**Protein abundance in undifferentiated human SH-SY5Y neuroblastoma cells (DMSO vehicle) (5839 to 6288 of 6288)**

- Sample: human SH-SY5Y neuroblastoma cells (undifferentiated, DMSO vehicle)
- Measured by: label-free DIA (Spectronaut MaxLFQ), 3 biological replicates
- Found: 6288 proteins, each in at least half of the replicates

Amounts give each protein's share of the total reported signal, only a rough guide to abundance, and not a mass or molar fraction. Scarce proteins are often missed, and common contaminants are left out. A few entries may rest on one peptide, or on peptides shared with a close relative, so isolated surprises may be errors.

MED9: 0.74 ppm, seen in 2 of 3; KCNH2: 0.74 ppm; TNC: 0.74 ppm; LMTK2: 0.74 ppm, seen in 2 of 3; NIBAN1: 0.74 ppm, seen in 2 of 3; NMRAL1: 0.73 ppm, seen in 2 of 3; ZNF146: 0.73 ppm; BBS1: 0.73 ppm; TSC22D2: 0.72 ppm, seen in 2 of 3; CDR2: 0.72 ppm; ARFGEF2: 0.72 ppm; IBTK: 0.72 ppm; ACSS2: 0.72 ppm; ZFHX4: 0.72 ppm; RALGAPA2: 0.72 ppm; HAUS1: 0.72 ppm.
LPGAT1: 0.72 ppm; ZFAND1: 0.71 ppm; SFRP1: 0.71 ppm, seen in 2 of 3; KCTD17: 0.71 ppm; TRAPPC6A: 0.71 ppm; MSRB2: 0.71 ppm, seen in 2 of 3; ARHGAP11A: 0.71 ppm, seen in 2 of 3; ZFP64: 0.71 ppm; OXSM: 0.7 ppm; RNF181: 0.7 ppm, seen in 2 of 3; APBA2: 0.7 ppm; DOP1B: 0.7 ppm, seen in 2 of 3; RASSF8: 0.7 ppm; KIAA1671: 0.69 ppm, seen in 2 of 3; EXOSC3: 0.69 ppm; PHETA1: 0.69 ppm.
PHACTR2: 0.69 ppm; SQSTM1: 0.69 ppm; RRP7A: 0.69 ppm; ATF2: 0.69 ppm; RBM24/RBM38: 0.69 ppm, seen in 2 of 3; GTPBP2: 0.69 ppm, seen in 2 of 3; ZNF511: 0.68 ppm; ATP6V1G2: 0.68 ppm, seen in 2 of 3; CENPE: 0.67 ppm, seen in 2 of 3; KRTDAP: 0.67 ppm, seen in 2 of 3; ZNF696: 0.67 ppm; ZNHIT1: 0.67 ppm; SFXN2: 0.67 ppm; CALCOCO1: 0.67 ppm, seen in 2 of 3; KATNB1: 0.67 ppm; KMT2C: 0.66 ppm.
TLK1: 0.66 ppm; CSGALNACT2: 0.66 ppm; TBX20: 0.66 ppm, seen in 2 of 3; SLC25A25: 0.66 ppm, seen in 2 of 3; ATF7IP: 0.66 ppm; SLC25A44: 0.66 ppm; UBR3: 0.66 ppm, seen in 2 of 3; ACYP2: 0.66 ppm, seen in 2 of 3; TAF8: 0.65 ppm; LIN54: 0.65 ppm, seen in 2 of 3; TMEM258: 0.65 ppm, seen in 2 of 3; PKIG: 0.64 ppm, seen in 2 of 3; TCEAL1: 0.64 ppm, seen in 2 of 3; ZNF8: 0.64 ppm; CENPL: 0.64 ppm; RAD51AP1: 0.64 ppm, seen in 2 of 3.
CLEC16A: 0.64 ppm; WWC3: 0.64 ppm, seen in 2 of 3; GGACT: 0.63 ppm, seen in 2 of 3; LONRF2: 0.63 ppm, seen in 2 of 3; GEN1: 0.63 ppm, seen in 2 of 3; ALDH1A1: 0.63 ppm; MTM1: 0.63 ppm; MTO1: 0.63 ppm; RTTN: 0.63 ppm; PGAP1: 0.63 ppm; NFATC4: 0.63 ppm, seen in 2 of 3; FLVCR1: 0.62 ppm, seen in 2 of 3; DACT3: 0.62 ppm, seen in 2 of 3; SS18L2: 0.62 ppm, seen in 2 of 3; ARFGAP3: 0.62 ppm, seen in 2 of 3; DNAAF2: 0.62 ppm.
ZNF606: 0.62 ppm, seen in 2 of 3; VRK3: 0.62 ppm; LAMP2: 0.62 ppm; CTU2: 0.6 ppm; CIAO3: 0.6 ppm, seen in 2 of 3; ADAMTS9: 0.6 ppm, seen in 2 of 3; SLC25A17: 0.6 ppm, seen in 2 of 3; EFNB2: 0.6 ppm, seen in 2 of 3; MSN: 0.6 ppm; RBMS3: 0.6 ppm, seen in 2 of 3; ZDHHC17: 0.59 ppm, seen in 2 of 3; OSBP2: 0.59 ppm; MCUR1: 0.59 ppm, seen in 2 of 3; ISLR: 0.59 ppm, seen in 2 of 3; ACAD10: 0.58 ppm, seen in 2 of 3; PLEKHG4B: 0.58 ppm.
TAOK2: 0.58 ppm, seen in 2 of 3; MGP: 0.57 ppm, seen in 2 of 3; ATAD5: 0.57 ppm; IFT70B: 0.57 ppm; C1S/MASP1: 0.57 ppm, seen in 2 of 3; H3C1/H3-4/H3-7/…: 0.56 ppm, seen in 2 of 3; GDPGP1: 0.56 ppm, seen in 2 of 3; PRR11: 0.56 ppm; RADIL: 0.56 ppm; SHPRH: 0.56 ppm, seen in 2 of 3; C1orf43: 0.56 ppm; POLE2: 0.56 ppm, seen in 2 of 3; PIAS1: 0.56 ppm; JRK: 0.56 ppm, seen in 2 of 3; SPICE1: 0.55 ppm; FRMD6: 0.55 ppm.
ALKBH3: 0.55 ppm; SNAPC5: 0.55 ppm, seen in 2 of 3; PIAS3: 0.55 ppm; ESCO2: 0.55 ppm, seen in 2 of 3; METTL21A: 0.55 ppm, seen in 2 of 3; ATP2C1: 0.54 ppm; WWP2: 0.54 ppm, seen in 2 of 3; SENP7: 0.54 ppm; COL12A1: 0.54 ppm, seen in 2 of 3; AKAP10: 0.54 ppm; YBEY: 0.54 ppm; NAF1: 0.54 ppm; ANK3: 0.54 ppm, seen in 2 of 3; SHROOM3: 0.53 ppm, seen in 2 of 3; TNFRSF10B: 0.53 ppm, seen in 2 of 3; COP1: 0.53 ppm.
FAM204A: 0.53 ppm, seen in 2 of 3; MAGI3: 0.53 ppm, seen in 2 of 3; FBXO11: 0.53 ppm; ACHE: 0.53 ppm; TMEM256: 0.53 ppm, seen in 2 of 3; SYDE1: 0.53 ppm; ADAMTS13: 0.52 ppm, seen in 2 of 3; KLHDC2: 0.52 ppm, seen in 2 of 3; EPS8: 0.52 ppm, seen in 2 of 3; FBXL19: 0.52 ppm, seen in 2 of 3; TTC39C: 0.52 ppm, seen in 2 of 3; TCEAL7: 0.52 ppm, seen in 2 of 3; ETFRF1: 0.52 ppm; NSG1: 0.52 ppm; RIPK2: 0.51 ppm; TEFM: 0.51 ppm.
HPS5: 0.51 ppm; UBE2J2: 0.51 ppm, seen in 2 of 3; TP53BP2: 0.51 ppm, seen in 2 of 3; USF2: 0.51 ppm; RICTOR: 0.51 ppm; PDK2: 0.51 ppm, seen in 2 of 3; SECISBP2: 0.51 ppm, seen in 2 of 3; PEX26: 0.5 ppm; PROSER1: 0.5 ppm; FBXO38: 0.5 ppm; RSAD1: 0.5 ppm, seen in 2 of 3; LCOR: 0.5 ppm, seen in 2 of 3; MTF2: 0.5 ppm; COMMD5: 0.5 ppm, seen in 2 of 3; ZNRF1: 0.5 ppm; CD248: 0.49 ppm, seen in 2 of 3.
WHR1: 0.49 ppm; SQLE: 0.49 ppm; SLC38A2: 0.49 ppm; ZNF627: 0.49 ppm, seen in 2 of 3; CDC37L1: 0.49 ppm; SNAPC2: 0.49 ppm, seen in 2 of 3; SEMA4B: 0.49 ppm, seen in 2 of 3; PLEKHG3: 0.49 ppm, seen in 2 of 3; MAOB: 0.49 ppm; ARMCX2: 0.49 ppm; NAA38: 0.48 ppm; PTOV1: 0.48 ppm, seen in 2 of 3; FBN1: 0.48 ppm, seen in 2 of 3; PBLD: 0.48 ppm, seen in 2 of 3; GMIP: 0.48 ppm, seen in 2 of 3; ANKRD27: 0.48 ppm.
MAP3K20: 0.48 ppm; SBF2: 0.48 ppm, seen in 2 of 3; MAP2K5: 0.48 ppm, seen in 2 of 3; TAF1C: 0.48 ppm, seen in 2 of 3; ST7: 0.47 ppm; SHQ1: 0.47 ppm; ZFC3H1: 0.47 ppm; PIMREG: 0.47 ppm, seen in 2 of 3; CDKN2A: 0.47 ppm; MIS18A: 0.47 ppm, seen in 2 of 3; SLC35E1: 0.47 ppm; CPLX2: 0.46 ppm, seen in 2 of 3; SVIP: 0.46 ppm, seen in 2 of 3; TRMT13: 0.46 ppm; CEP135: 0.46 ppm, seen in 2 of 3; SCAND1: 0.46 ppm, seen in 2 of 3.
CYP2U1: 0.46 ppm, seen in 2 of 3; KIF16B: 0.46 ppm; LPCAT4: 0.45 ppm, seen in 2 of 3; PTP4A2: 0.45 ppm; HDDC3: 0.45 ppm; ITFG1: 0.45 ppm, seen in 2 of 3; FARP2: 0.45 ppm, seen in 2 of 3; RBBP8: 0.45 ppm, seen in 2 of 3; GTSE1: 0.45 ppm; SERPINF1: 0.45 ppm, seen in 2 of 3; ZMYND11: 0.45 ppm, seen in 2 of 3; AGTRAP: 0.45 ppm; SMIM11: 0.44 ppm, seen in 2 of 3; PLEKHA8: 0.44 ppm, seen in 2 of 3; HIVEP2: 0.44 ppm, seen in 2 of 3; ITM2B: 0.44 ppm, seen in 2 of 3.
RANGRF: 0.44 ppm; BRCA2: 0.44 ppm, seen in 2 of 3; KRTCAP2: 0.44 ppm; ASF1B: 0.44 ppm; RIC8B: 0.44 ppm; AP4B1: 0.44 ppm; PABIR2: 0.43 ppm; ALG3: 0.43 ppm; BAP1: 0.43 ppm; ATRN: 0.43 ppm; PTPN14: 0.43 ppm, seen in 2 of 3; GSTM4: 0.43 ppm, seen in 2 of 3; CLEC11A: 0.43 ppm, seen in 2 of 3; GALP: 0.42 ppm, seen in 2 of 3; SIAE: 0.42 ppm; FBXO21: 0.42 ppm.
PPTC7: 0.42 ppm; TERF1: 0.42 ppm, seen in 2 of 3; SYT4: 0.42 ppm, seen in 2 of 3; LCA5: 0.42 ppm; DGKZ: 0.42 ppm, seen in 2 of 3; INTS2: 0.42 ppm, seen in 2 of 3; NADSYN1: 0.42 ppm; LRRC14: 0.42 ppm; CPN1: 0.41 ppm, seen in 2 of 3; PPP2R5A: 0.41 ppm; NKAPD1: 0.41 ppm, seen in 2 of 3; APBA3: 0.41 ppm; SPIN4: 0.41 ppm, seen in 2 of 3; NFX1: 0.41 ppm, seen in 2 of 3; FBXO2: 0.4 ppm, seen in 2 of 3; EEF1AKMT1: 0.4 ppm, seen in 2 of 3.
ZC3H10: 0.4 ppm, seen in 2 of 3; DNAJB14: 0.4 ppm; SIRT2: 0.4 ppm, seen in 2 of 3; NAPB: 0.4 ppm, seen in 2 of 3; MCRIP2: 0.4 ppm; UBAP1: 0.4 ppm, seen in 2 of 3; MAST1: 0.4 ppm, seen in 2 of 3; CEP112: 0.4 ppm, seen in 2 of 3; CHCHD4: 0.4 ppm; WDR37: 0.39 ppm, seen in 2 of 3; TAF11: 0.39 ppm, seen in 2 of 3; CHST10: 0.39 ppm, seen in 2 of 3; CRTC3: 0.39 ppm, seen in 2 of 3; ST6GALNAC5: 0.39 ppm; ACOT8: 0.39 ppm, seen in 2 of 3; SEPHS2: 0.38 ppm, seen in 2 of 3.
ITGB3: 0.38 ppm; ADPRM: 0.38 ppm; STX17: 0.38 ppm, seen in 2 of 3; LYRM2: 0.38 ppm, seen in 2 of 3; RPUSD3: 0.37 ppm; RNF150: 0.37 ppm; CGN: 0.36 ppm, seen in 2 of 3; ARMCX4: 0.36 ppm, seen in 2 of 3; PRR14: 0.36 ppm, seen in 2 of 3; MALT1: 0.36 ppm, seen in 2 of 3; ALG13: 0.36 ppm, seen in 2 of 3; NECAB2: 0.36 ppm; TTC13: 0.36 ppm, seen in 2 of 3; ZNF581: 0.36 ppm; ZNF800: 0.35 ppm; PEX6: 0.35 ppm, seen in 2 of 3.
ATR: 0.34 ppm, seen in 2 of 3; SLC33A1: 0.34 ppm, seen in 2 of 3; COQ4: 0.34 ppm, seen in 2 of 3; KCTD9: 0.34 ppm; REL: 0.34 ppm, seen in 2 of 3; SLC26A2: 0.34 ppm, seen in 2 of 3; ARMC5: 0.34 ppm, seen in 2 of 3; OSGEPL1: 0.34 ppm, seen in 2 of 3; MRPS24: 0.33 ppm; PODXL2: 0.33 ppm; SPPL2B: 0.33 ppm, seen in 2 of 3; DGKE: 0.33 ppm; CEP128: 0.33 ppm, seen in 2 of 3; PXYLP1: 0.33 ppm, seen in 2 of 3; CHCHD6: 0.33 ppm, seen in 2 of 3; MRTFA: 0.33 ppm, seen in 2 of 3.
OBI1: 0.33 ppm, seen in 2 of 3; BPHL: 0.33 ppm, seen in 2 of 3; ERAP2: 0.33 ppm; TIMM23/TIMM23B: 0.32 ppm, seen in 2 of 3; CCDC32: 0.32 ppm, seen in 2 of 3; FBLL1: 0.32 ppm; GPATCH2L: 0.32 ppm, seen in 2 of 3; NATD1: 0.32 ppm, seen in 2 of 3; METTL17: 0.32 ppm, seen in 2 of 3; CDKN1A: 0.31 ppm; SH3D19: 0.31 ppm, seen in 2 of 3; TIGAR: 0.31 ppm, seen in 2 of 3; TRIM11: 0.31 ppm, seen in 2 of 3; FRMD8: 0.31 ppm; BTN2A1: 0.31 ppm; SEC22A: 0.31 ppm, seen in 2 of 3.
PLXNA3: 0.3 ppm, seen in 2 of 3; NDUFC1: 0.3 ppm; MMP24OS: 0.3 ppm; ATN1: 0.3 ppm, seen in 2 of 3; IKBKG: 0.29 ppm, seen in 2 of 3; CAMKV: 0.29 ppm, seen in 2 of 3; RAB28: 0.29 ppm; OGDHL: 0.29 ppm, seen in 2 of 3; LARP6: 0.29 ppm; KPNA4: 0.29 ppm; TRIAP1: 0.29 ppm, seen in 2 of 3; STN1: 0.28 ppm, seen in 2 of 3; MNT: 0.28 ppm, seen in 2 of 3; BCL2L11: 0.28 ppm, seen in 2 of 3; MYT1: 0.28 ppm, seen in 2 of 3; BAALC: 0.28 ppm, seen in 2 of 3.
COMMD8: 0.28 ppm, seen in 2 of 3; ISCA1: 0.27 ppm, seen in 2 of 3; ZNF277: 0.27 ppm, seen in 2 of 3; FOXO3: 0.27 ppm, seen in 2 of 3; UBE2F: 0.27 ppm, seen in 2 of 3; TPST1: 0.27 ppm; FAM98A: 0.26 ppm; ATF7: 0.26 ppm, seen in 2 of 3; TMEM50B: 0.26 ppm; UIMC1: 0.26 ppm; DOT1L: 0.26 ppm, seen in 2 of 3; CELSR3: 0.26 ppm; RUNDC3A: 0.25 ppm, seen in 2 of 3; ENTR1: 0.25 ppm; DIS3L: 0.25 ppm, seen in 2 of 3; KIAA0586: 0.25 ppm, seen in 2 of 3.
NDST1: 0.25 ppm, seen in 2 of 3; TTC9: 0.25 ppm, seen in 2 of 3; CFB: 0.25 ppm, seen in 2 of 3; AFF3: 0.24 ppm, seen in 2 of 3; LARP1B: 0.24 ppm; TMEM201: 0.24 ppm; MAGEA3: 0.24 ppm, seen in 2 of 3; TK2: 0.24 ppm, seen in 2 of 3; DOLPP1: 0.24 ppm, seen in 2 of 3; TRIT1: 0.24 ppm, seen in 2 of 3; LCP1: 0.23 ppm, seen in 2 of 3; TAB2: 0.23 ppm; OFD1: 0.23 ppm, seen in 2 of 3; FAT4: 0.23 ppm, seen in 2 of 3; E2F3: 0.23 ppm; PAN3: 0.23 ppm, seen in 2 of 3.
ZMYM3: 0.23 ppm, seen in 2 of 3; SPIN2A/SPIN2B: 0.22 ppm, seen in 2 of 3; MAN2A2: 0.22 ppm, seen in 2 of 3; BTBD2: 0.22 ppm, seen in 2 of 3; ANKRD6: 0.22 ppm, seen in 2 of 3; readthrough, Pre-mRNA 3'-end-processing factor FIP1 (A0A0B4J203): 0.21 ppm; DCP2: 0.21 ppm, seen in 2 of 3; SLC35F6: 0.21 ppm; MYRIP: 0.21 ppm, seen in 2 of 3; MAGED4: 0.2 ppm, seen in 2 of 3; CRYBA2: 0.2 ppm, seen in 2 of 3; TRAF7: 0.19 ppm, seen in 2 of 3; CAB39L: 0.19 ppm, seen in 2 of 3; PIAS4: 0.19 ppm; SIK2: 0.19 ppm; MST1/MST1L: 0.19 ppm, seen in 2 of 3.
NSUN6: 0.18 ppm; KIAA1217: 0.18 ppm, seen in 2 of 3; ALKBH1: 0.18 ppm, seen in 2 of 3; ARHGAP39: 0.18 ppm, seen in 2 of 3; ZBTB21: 0.18 ppm, seen in 2 of 3; THAP12: 0.17 ppm, seen in 2 of 3; YAF2: 0.17 ppm, seen in 2 of 3; GPATCH11: 0.17 ppm, seen in 2 of 3; PHF1: 0.17 ppm, seen in 2 of 3; BANP: 0.17 ppm; AJUBA: 0.17 ppm, seen in 2 of 3; C4orf33: 0.16 ppm, seen in 2 of 3; TMPRSS11B: 0.16 ppm, seen in 2 of 3; GRIA1: 0.16 ppm, seen in 2 of 3; C19orf53: 0.16 ppm, seen in 2 of 3; SIKE1: 0.16 ppm, seen in 2 of 3.
KDM6A: 0.16 ppm, seen in 2 of 3; SLC25A36: 0.16 ppm; SPHK2: 0.15 ppm, seen in 2 of 3; SNRNP48: 0.15 ppm, seen in 2 of 3; S100B: 0.15 ppm, seen in 2 of 3; ABHD6: 0.15 ppm, seen in 2 of 3; GRK6: 0.15 ppm, seen in 2 of 3; RBM23: 0.15 ppm, seen in 2 of 3; KIF1C: 0.15 ppm, seen in 2 of 3; ZNF407: 0.15 ppm, seen in 2 of 3; SPIRE1: 0.15 ppm, seen in 2 of 3; DTD2: 0.14 ppm; ZC3H12B/ZC3H12C: 0.14 ppm, seen in 2 of 3; ARHGEF28: 0.14 ppm; CCDC71: 0.14 ppm, seen in 2 of 3; EIF4EBP2: 0.14 ppm.
B3GNT2: 0.14 ppm; POLK: 0.14 ppm, seen in 2 of 3; FBXO30: 0.14 ppm, seen in 2 of 3; NUP42: 0.14 ppm, seen in 2 of 3; PHF21A: 0.13 ppm, seen in 2 of 3; CENPI: 0.13 ppm, seen in 2 of 3; SLITRK6: 0.12 ppm, seen in 2 of 3; CDKN1B: 0.12 ppm, seen in 2 of 3; FEM1B: 0.12 ppm, seen in 2 of 3; WDTC1: 0.12 ppm, seen in 2 of 3; AP5Z1: 0.11 ppm, seen in 2 of 3; DNAJC21: 0.11 ppm, seen in 2 of 3; RECK: 0.11 ppm; RFXANK: 0.11 ppm, seen in 2 of 3; ING1: 0.11 ppm; FDX2: 0.1 ppm, seen in 2 of 3.
CHFR: 0.1 ppm, seen in 2 of 3; SPRY1: 0.1 ppm, seen in 2 of 3; ARMC7: 0.096 ppm, seen in 2 of 3; MBTPS1: 0.094 ppm, seen in 2 of 3; NEIL2: 0.094 ppm, seen in 2 of 3; KCTD5: 0.09 ppm, seen in 2 of 3; RSPRY1: 0.083 ppm, seen in 2 of 3; ZNF691: 0.082 ppm, seen in 2 of 3; CHPF: 0.075 ppm; FAM89B: 0.075 ppm, seen in 2 of 3; NPTN: 0.075 ppm, seen in 2 of 3; RGS19: 0.073 ppm, seen in 2 of 3; ZNF654: 0.071 ppm, seen in 2 of 3; ADAMTS4: 0.068 ppm, seen in 2 of 3; YPEL5: 0.068 ppm; PI4K2B: 0.064 ppm, seen in 2 of 3.
GCSH: 0.058 ppm, seen in 2 of 3; BTBD9: 0.058 ppm, seen in 2 of 3; ZNF189: 0.052 ppm, seen in 2 of 3; PPP1R16A: 0.052 ppm, seen in 2 of 3; ATG2A: 0.046 ppm, seen in 2 of 3; GRM1: 0.044 ppm, seen in 2 of 3; PLCH2: 0.039 ppm, seen in 2 of 3; RBM48: 0.038 ppm, seen in 2 of 3; MT-CO1: 0.035 ppm, seen in 2 of 3; ZBTB1: 0.034 ppm, seen in 2 of 3; CYP7B1: 0.033 ppm, seen in 2 of 3; ZNF385A: 0.028 ppm, seen in 2 of 3; MRPS36: 0.027 ppm, seen in 2 of 3; THBS3: 0.023 ppm, seen in 2 of 3; ERCC8: 0.023 ppm, seen in 2 of 3; CAMSAP3: 0.013 ppm, seen in 2 of 3.
NEB: 0.0015 ppm; STAC3: 0.000083 ppm, seen in 2 of 3.